Title: RPN1 (Dolichyl-diphosphooligosaccharide--protein glycosyltransferase subunit 1) in Cavia porcellus

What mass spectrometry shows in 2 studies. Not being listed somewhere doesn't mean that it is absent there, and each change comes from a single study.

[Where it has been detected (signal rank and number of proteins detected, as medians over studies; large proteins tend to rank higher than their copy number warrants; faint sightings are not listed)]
- sclera — no. 110 of 6100 (1 study)
- choroid — no. 190 of 6700 (1 study)
- cochlea — no. 130 of 1300 (1 study)
- retina — no. 390 of 6600 (1 study)